**Rattus norvegicus Dnah17 – Dynein axonemal heavy chain 17**

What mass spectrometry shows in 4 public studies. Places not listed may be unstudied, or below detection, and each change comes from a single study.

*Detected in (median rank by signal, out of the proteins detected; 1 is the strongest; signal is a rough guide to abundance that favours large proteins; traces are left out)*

  spermatids: rank 630 of 4200 (1 study)
  spermatocytes: rank 780 of 4300 (1 study)
  lung: rank 3200 of 5100 (1 study)
  neurointermediate lobe of pituitary: rank 3900 of 7800 (1 study)
  kidney: rank 3500 of 5100 (1 study)
  bone marrow mesenchymal stromal cells: rank 4400 of 7300 (1 study)

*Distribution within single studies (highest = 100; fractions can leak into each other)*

  testis 100, kidney 48, lung 22

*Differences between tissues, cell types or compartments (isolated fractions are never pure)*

  testis vs kidney — Rattus norvegicus — 2.1x higher (n=4)